== VC_A0661 – Peptidyl-prolyl cis-trans isomerase, Vibrio cholerae [Q9KLT0] ==

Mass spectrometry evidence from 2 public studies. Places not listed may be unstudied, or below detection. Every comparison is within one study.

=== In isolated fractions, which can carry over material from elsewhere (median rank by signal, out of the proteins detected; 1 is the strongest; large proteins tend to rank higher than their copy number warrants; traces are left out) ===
  cultured cells, membranes | rank 380 of 1700 (1 study)

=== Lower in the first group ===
  rpoN knockout vs wild type [Vibrio cholerae cells]: 1.7x (n=4)
  luxO knockout vs wild type [Vibrio cholerae cells]: 1.3x (n=4)